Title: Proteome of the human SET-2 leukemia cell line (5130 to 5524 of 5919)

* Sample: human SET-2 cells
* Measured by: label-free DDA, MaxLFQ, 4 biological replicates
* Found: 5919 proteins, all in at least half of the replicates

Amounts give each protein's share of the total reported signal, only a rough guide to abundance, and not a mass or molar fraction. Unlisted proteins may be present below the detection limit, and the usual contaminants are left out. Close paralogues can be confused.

* RAB24 | 6 ppm, seen in 3 of 4
* LYST | 6 ppm, seen in 3 of 4
* FYTTD1 | 6 ppm, seen in 3 of 4
* DAAM1 | 6 ppm
* DEPTOR | 6 ppm
* MLC1 | 6 ppm, seen in 3 of 4
* ARSB | 6 ppm
* CD200R1 | 6 ppm
* HSD17B8 | 6 ppm, seen in 2 of 4
* CCDC85C | 6 ppm
* CRYBG1 | 6 ppm, seen in 3 of 4
* NCBP2AS2 | 6 ppm, seen in 3 of 4
* CFH | 6 ppm
* SLC44A1 | 6 ppm, seen in 3 of 4
* SLC9A6 | 6 ppm
* SRFBP1 | 5.9 ppm
* POP4 | 5.9 ppm, seen in 3 of 4
* IAH1 | 5.9 ppm, seen in 3 of 4
* DNAJB4 | 5.9 ppm
* RAP1GAP | 5.9 ppm
* OTUD7B | 5.9 ppm
* CENPU | 5.9 ppm
* GDPGP1 | 5.9 ppm, seen in 2 of 4
* PFKFB3 | 5.9 ppm, seen in 3 of 4
* STAT4 | 5.9 ppm
* PIK3R2 | 5.9 ppm
* TADA3 | 5.9 ppm
* ZNF430 | 5.9 ppm
* CCNL2 | 5.9 ppm
* MBOAT2 | 5.9 ppm
* STK17B | 5.9 ppm
* SIAE | 5.9 ppm, seen in 3 of 4
* KNSTRN | 5.8 ppm, seen in 3 of 4
* UNC119B | 5.8 ppm
* AGPAT1 | 5.8 ppm
* DCAKD | 5.8 ppm
* WDR13 | 5.8 ppm
* KRIT1 | 5.8 ppm
* MAN1B1 | 5.8 ppm, seen in 3 of 4
* TMEM38B | 5.8 ppm
* THAP4 | 5.8 ppm
* ATAD5 | 5.8 ppm, seen in 3 of 4
* DENND3 | 5.7 ppm
* METTL9 | 5.7 ppm
* WDCP | 5.7 ppm
* SLC25A46 | 5.7 ppm, seen in 3 of 4
* FERMT2 | 5.7 ppm
* FBXO3 | 5.7 ppm, seen in 3 of 4
* TCEAL3/TCEAL5/TCEAL6 | 5.7 ppm
* PKN2 | 5.7 ppm, seen in 3 of 4
* MSL1 | 5.7 ppm
* GDAP2 | 5.7 ppm
* NRROS | 5.7 ppm, seen in 3 of 4
* AFF1 | 5.7 ppm
* NR2F2/NR2F1 | 5.7 ppm, seen in 3 of 4
* VPS41 | 5.7 ppm, seen in 3 of 4
* PIP5K1A | 5.6 ppm, seen in 2 of 4
* GFI1B | 5.6 ppm, seen in 2 of 4
* ARNT | 5.6 ppm
* TNFAIP2 | 5.6 ppm
* SLC16A7 | 5.6 ppm, seen in 3 of 4
* TTC17 | 5.6 ppm
* GCAT | 5.6 ppm
* NTHL1 | 5.6 ppm
* TTC33 | 5.6 ppm
* ZNF8 | 5.6 ppm
* CCDC186 | 5.6 ppm, seen in 2 of 4
* DPF3 | 5.6 ppm
* HAUS5 | 5.6 ppm
* RAB11FIP3 | 5.6 ppm
* CD151 | 5.6 ppm, seen in 2 of 4
* CDK5 | 5.6 ppm
* PLPP6 | 5.6 ppm, seen in 3 of 4
* SELENOO | 5.6 ppm, seen in 2 of 4
* CACTIN | 5.5 ppm, seen in 3 of 4
* POGLUT2 | 5.5 ppm
* SMIM24 | 5.5 ppm, seen in 2 of 4
* TDRD3 | 5.5 ppm, seen in 3 of 4
* ADAM17 | 5.5 ppm, seen in 2 of 4
* TSEN54 | 5.5 ppm, seen in 3 of 4
* ATP2B1 | 5.5 ppm
* RPS6KB2 | 5.5 ppm, seen in 3 of 4
* HPS3 | 5.5 ppm
* HEPH | 5.5 ppm
* COMMD7 | 5.5 ppm
* DOP1B | 5.5 ppm
* ASRGL1 | 5.5 ppm
* HLCS | 5.5 ppm
* PARD3 | 5.5 ppm
* LLGL1 | 5.5 ppm
* MAP3K20 | 5.4 ppm
* ANXA4 | 5.4 ppm, seen in 2 of 4
* TIPIN | 5.4 ppm
* ACTR5 | 5.4 ppm
* GOLM2 | 5.4 ppm
* LYSMD2 | 5.4 ppm, seen in 3 of 4
* DENND1A | 5.4 ppm, seen in 3 of 4
* ZDHHC20 | 5.4 ppm
* NR2C2 | 5.4 ppm
* DTL | 5.4 ppm
* ZHX2 | 5.4 ppm
* SURF2 | 5.4 ppm, seen in 3 of 4
* CRIP1 | 5.4 ppm, seen in 2 of 4
* SLC37A4 | 5.4 ppm, seen in 3 of 4
* TMEM179B | 5.4 ppm
* GMEB1 | 5.4 ppm, seen in 3 of 4
* NFYA | 5.4 ppm
* PARP10 | 5.4 ppm
* NKIRAS2 | 5.4 ppm
* KCNN4 | 5.4 ppm
* UBN1 | 5.3 ppm
* NUDT3 | 5.3 ppm
* HTATIP2 | 5.3 ppm, seen in 2 of 4
* PRNP | 5.3 ppm, seen in 3 of 4
* CHCHD1 | 5.3 ppm
* TMEM201 | 5.3 ppm
* PDPK1/PDPK2P | 5.3 ppm, seen in 3 of 4
* METTL17 | 5.3 ppm
* VAV3 | 5.3 ppm, seen in 2 of 4
* SLC40A1 | 5.3 ppm
* RNPC3 | 5.3 ppm
* RFLNB | 5.3 ppm, seen in 3 of 4
* RAC1 | 5.3 ppm, seen in 2 of 4
* SPI1 | 5.3 ppm
* PFKFB2 | 5.3 ppm
* CYTH1 | 5.3 ppm, seen in 3 of 4
* CYLD | 5.3 ppm
* CLTCL1 | 5.3 ppm, seen in 2 of 4
* BOLA1 | 5.3 ppm
* IFIT1 | 5.3 ppm
* TAF10 | 5.2 ppm, seen in 2 of 4
* KDM5A | 5.2 ppm
* DCAF5 | 5.2 ppm
* HSCB | 5.2 ppm
* METTL15 | 5.2 ppm, seen in 3 of 4
* L3MBTL2 | 5.2 ppm, seen in 2 of 4
* ARHGAP30 | 5.2 ppm
* SPDL1 | 5.2 ppm, seen in 3 of 4
* TBC1D22B | 5.2 ppm, seen in 3 of 4
* CASTOR1 | 5.2 ppm, seen in 3 of 4
* NME6 | 5.2 ppm
* AIFM2 | 5.2 ppm, seen in 3 of 4
* TRIM11 | 5.2 ppm, seen in 3 of 4
* MTMR2 | 5.2 ppm
* HAUS8 | 5.2 ppm, seen in 3 of 4
* SKP2 | 5.1 ppm, seen in 3 of 4
* CBX8 | 5.1 ppm, seen in 3 of 4
* CHST14 | 5.1 ppm
* MOCS3 | 5.1 ppm, seen in 3 of 4
* INPP5K | 5.1 ppm
* CBL | 5.1 ppm, seen in 3 of 4
* PTGFRN | 5.1 ppm
* DUS1L | 5.1 ppm
* SH3PXD2B | 5.1 ppm
* HPGDS | 5.1 ppm, seen in 3 of 4
* DCAF16 | 5.1 ppm
* RPS4Y1 | 5.1 ppm, seen in 3 of 4
* NFIA | 5.1 ppm, seen in 3 of 4
* ZMYND11 | 5.1 ppm
* IP6K1 | 5.1 ppm
* FAM133B/FAM133A | 5.1 ppm, seen in 3 of 4
* IRF2BPL | 5.1 ppm, seen in 2 of 4
* SMIM20 | 5.1 ppm
* UBXN10 | 5 ppm
* AP4E1 | 5 ppm
* FMNL2 | 5 ppm, seen in 3 of 4
* RELCH | 5 ppm
* JADE1 | 5 ppm
* ITFG2 | 5 ppm, seen in 3 of 4
* IRF9 | 5 ppm
* A6NP81 | 5 ppm
* MEIS1 | 5 ppm
* FNDC3B | 5 ppm, seen in 3 of 4
* CARD9 | 5 ppm
* DPY19L1 | 5 ppm
* MTRES1 | 5 ppm
* SLC25A17 | 5 ppm
* ZSCAN18 | 5 ppm, seen in 2 of 4
* TSEN2 | 5 ppm, seen in 3 of 4
* GSTZ1 | 5 ppm
* NPAT | 4.9 ppm
* MRS2 | 4.9 ppm
* HAUS3 | 4.9 ppm
* ALG6 | 4.9 ppm
* PDZD11 | 4.9 ppm
* PHACTR2 | 4.9 ppm, seen in 3 of 4
* GAB1 | 4.9 ppm
* RNASET2 | 4.9 ppm, seen in 3 of 4
* PSMG4 | 4.9 ppm
* CAMK2D | 4.9 ppm
* C11orf98 | 4.9 ppm, seen in 2 of 4
* IGF1R | 4.9 ppm
* NOTCH2 | 4.9 ppm
* ZNRF2 | 4.9 ppm
* ORMDL3 | 4.9 ppm
* DNAJB14 | 4.9 ppm, seen in 3 of 4
* ZNF292 | 4.9 ppm, seen in 3 of 4
* KRTCAP2 | 4.9 ppm
* UCKL1 | 4.9 ppm
* SIKE1 | 4.8 ppm
* ZNF629 | 4.8 ppm, seen in 3 of 4
* RASA2 | 4.8 ppm, seen in 2 of 4
* PALM2AKAP2 | 4.8 ppm
* AKAP10 | 4.8 ppm
* PPP1R13B | 4.8 ppm
* ZNF195 | 4.8 ppm, seen in 3 of 4
* MACROH2A2 | 4.8 ppm
* YIPF3 | 4.8 ppm
* FPGS | 4.8 ppm, seen in 3 of 4
* MMP9 | 4.8 ppm, seen in 2 of 4
* VGLL4 | 4.8 ppm
* NEPRO | 4.8 ppm
* HSBP1 | 4.8 ppm, seen in 3 of 4
* SLC25A30 | 4.8 ppm
* ERAP2 | 4.8 ppm, seen in 3 of 4
* JMJD1C | 4.8 ppm
* TFAP4 | 4.7 ppm, seen in 3 of 4
* TASOR2 | 4.7 ppm
* GOLM1 | 4.7 ppm, seen in 3 of 4
* PGS1 | 4.7 ppm
* MBLAC2 | 4.7 ppm
* MRPL52 | 4.7 ppm
* LRRC8C | 4.7 ppm
* MFN1 | 4.7 ppm, seen in 3 of 4
* ZFYVE1 | 4.7 ppm
* CTH | 4.7 ppm, seen in 3 of 4
* DAPK3 | 4.7 ppm
* IL17RA | 4.7 ppm, seen in 2 of 4
* MON1B | 4.6 ppm
* TXNDC15 | 4.6 ppm
* DERPC | 4.6 ppm, seen in 2 of 4
* NFIC | 4.6 ppm
* FAM83D | 4.6 ppm
* GPR107 | 4.6 ppm, seen in 3 of 4
* TUBGCP6 | 4.6 ppm
* SMAD1 | 4.6 ppm, seen in 2 of 4
* TWSG1 | 4.6 ppm, seen in 3 of 4
* CDK17 | 4.6 ppm, seen in 3 of 4
* WDR7 | 4.6 ppm, seen in 3 of 4
* IL1RAP | 4.6 ppm, seen in 2 of 4
* INPP4A | 4.6 ppm, seen in 3 of 4
* GATB | 4.6 ppm, seen in 2 of 4
* YPEL5 | 4.6 ppm
* RAB33B | 4.6 ppm, seen in 3 of 4
* CENPH | 4.6 ppm, seen in 3 of 4
* MYSM1 | 4.6 ppm, seen in 3 of 4
* CHST11 | 4.6 ppm, seen in 3 of 4
* ZNF460 | 4.6 ppm, seen in 2 of 4
* TSC1 | 4.5 ppm, seen in 3 of 4
* CDC7 | 4.5 ppm
* MID1IP1 | 4.5 ppm, seen in 2 of 4
* OTULINL | 4.5 ppm, seen in 3 of 4
* TBC1D17 | 4.5 ppm
* MAN1A2 | 4.5 ppm
* FLCN | 4.5 ppm, seen in 2 of 4
* DHRS3 | 4.5 ppm
* SIGLEC10 | 4.5 ppm, seen in 3 of 4
* ABR | 4.5 ppm, seen in 2 of 4
* COG8 | 4.5 ppm
* MTMR9 | 4.5 ppm, seen in 3 of 4
* INO80E | 4.5 ppm
* PGM2L1 | 4.5 ppm
* RABIF | 4.5 ppm, seen in 2 of 4
* FBXO4 | 4.5 ppm
* CRIPT | 4.5 ppm, seen in 3 of 4
* SLC39A8 | 4.5 ppm, seen in 3 of 4
* OBSL1 | 4.5 ppm, seen in 3 of 4
* TEFM | 4.5 ppm, seen in 3 of 4
* TMEM161A | 4.5 ppm, seen in 3 of 4
* CPNE8 | 4.4 ppm
* SKAP2 | 4.4 ppm
* TBC1D9B | 4.4 ppm
* ADGRE5 | 4.4 ppm
* CAMLG | 4.4 ppm, seen in 3 of 4
* SMIM8 | 4.4 ppm
* MRTFB | 4.4 ppm
* NSMAF | 4.4 ppm
* SSH3 | 4.4 ppm
* MAPKAP1 | 4.4 ppm
* OCRL | 4.4 ppm
* EARS2 | 4.4 ppm
* ATPAF2 | 4.4 ppm
* ZMAT3 | 4.4 ppm, seen in 3 of 4
* ZNF330 | 4.4 ppm, seen in 2 of 4
* YIPF5 | 4.4 ppm
* RNF31 | 4.4 ppm
* SHFL | 4.4 ppm, seen in 2 of 4
* MT-CYB | 4.4 ppm
* THEM6 | 4.4 ppm, seen in 3 of 4
* MMGT1 | 4.3 ppm, seen in 2 of 4
* GSDME | 4.3 ppm
* DROSHA | 4.3 ppm, seen in 3 of 4
* CERS5 | 4.3 ppm
* TBC1D10C | 4.3 ppm
* CLCN3 | 4.3 ppm, seen in 3 of 4
* THEM4 | 4.3 ppm
* BANP | 4.3 ppm, seen in 2 of 4
* PXMP2 | 4.3 ppm
* CASKIN2 | 4.3 ppm, seen in 3 of 4
* ESS2 | 4.3 ppm, seen in 3 of 4
* MED9 | 4.2 ppm
* TEC | 4.2 ppm, seen in 3 of 4
* SLC38A2 | 4.2 ppm, seen in 3 of 4
* RAD54L2 | 4.2 ppm
* GPBP1L1 | 4.2 ppm, seen in 3 of 4
* MTO1 | 4.2 ppm
* ATG2B | 4.2 ppm, seen in 3 of 4
* RBCK1 | 4.2 ppm, seen in 2 of 4
* CUL7 | 4.2 ppm, seen in 3 of 4
* MLXIP | 4.2 ppm
* D2HGDH | 4.2 ppm
* CEP97 | 4.2 ppm, seen in 3 of 4
* PPP1R9A | 4.2 ppm, seen in 3 of 4
* FAM171A1 | 4.2 ppm, seen in 3 of 4
* NEURL4 | 4.2 ppm, seen in 2 of 4
* CYP2S1 | 4.2 ppm, seen in 2 of 4
* TFPT | 4.2 ppm, seen in 3 of 4
* MBD4 | 4.2 ppm, seen in 2 of 4
* SPRYD7 | 4.2 ppm, seen in 3 of 4
* KDM1B | 4.2 ppm
* AVEN | 4.2 ppm, seen in 2 of 4
* ABI2 | 4.2 ppm, seen in 3 of 4
* SLC39A10 | 4.1 ppm, seen in 3 of 4
* NDUFA11 | 4.1 ppm, seen in 3 of 4
* PRMT9 | 4.1 ppm
* CERS6 | 4.1 ppm, seen in 2 of 4
* FAM117B | 4.1 ppm
* DOK2 | 4.1 ppm, seen in 3 of 4
* ITGAV | 4.1 ppm
* RAD1 | 4.1 ppm, seen in 2 of 4
* DNMT3B | 4.1 ppm, seen in 2 of 4
* PRKRIP1 | 4.1 ppm, seen in 3 of 4
* GPR89B/GPR89A | 4.1 ppm
* ZKSCAN1 | 4.1 ppm, seen in 3 of 4
* AP5Z1 | 4.1 ppm
* MEA1 | 4.1 ppm, seen in 3 of 4
* MRM2 | 4.1 ppm
* ZBTB9 | 4.1 ppm, seen in 3 of 4
* OAS3 | 4.1 ppm
* SMG6 | 4.1 ppm, seen in 3 of 4
* CEP131 | 4.1 ppm, seen in 3 of 4
* MUL1 | 4 ppm
* RNF13 | 4 ppm
* CAMKMT | 4 ppm, seen in 3 of 4
* CARMIL1 | 4 ppm, seen in 3 of 4
* SCRN2 | 4 ppm, seen in 2 of 4
* GAN | 4 ppm
* ADCY7 | 4 ppm
* NCOA4 | 4 ppm, seen in 3 of 4
* CPA3 | 4 ppm, seen in 3 of 4
* RETREG2 | 4 ppm
* TSR2 | 4 ppm, seen in 3 of 4
* LARP1B | 4 ppm
* SPPL2A | 4 ppm
* TRIM32 | 4 ppm
* GTF3C6 | 4 ppm
* LRRC58 | 4 ppm, seen in 3 of 4
* FAM8A1 | 4 ppm, seen in 3 of 4
* DHX34 | 4 ppm, seen in 3 of 4
* BOLA3 | 4 ppm, seen in 2 of 4
* IL2RG | 4 ppm
* ARID4A | 3.9 ppm, seen in 2 of 4
* CEP135 | 3.9 ppm, seen in 3 of 4
* FAM193A | 3.9 ppm, seen in 3 of 4
* PKNOX1 | 3.9 ppm
* ZAP70 | 3.9 ppm, seen in 3 of 4
* IKZF2 | 3.9 ppm
* BCAR1 | 3.9 ppm
* CDCA3 | 3.9 ppm, seen in 3 of 4
* IRS2 | 3.9 ppm, seen in 3 of 4
* ARHGEF10 | 3.9 ppm, seen in 3 of 4
* ZBED1 | 3.9 ppm
* TANGO6 | 3.9 ppm, seen in 3 of 4
* TDRD7 | 3.9 ppm
* PDE3A | 3.9 ppm
* THAP11 | 3.9 ppm
* ZNF512B | 3.9 ppm, seen in 2 of 4
* LMO7 | 3.9 ppm
* SDHAF4 | 3.9 ppm, seen in 2 of 4
* GTPBP3 | 3.9 ppm
* PACC1 | 3.9 ppm, seen in 3 of 4
* MRPL51 | 3.9 ppm, seen in 2 of 4
* OAS2 | 3.9 ppm, seen in 3 of 4
* AK6 | 3.8 ppm, seen in 2 of 4
* COA1 | 3.8 ppm
* PLXND1 | 3.8 ppm
* LYRM2 | 3.8 ppm
* RASIP1 | 3.8 ppm
* TAPT1 | 3.8 ppm
* SNTB2 | 3.8 ppm, seen in 3 of 4
* AFMID | 3.8 ppm
* DOLPP1 | 3.8 ppm, seen in 2 of 4
* ZC3H8 | 3.8 ppm
* SUOX | 3.8 ppm, seen in 3 of 4
* C15orf39 | 3.8 ppm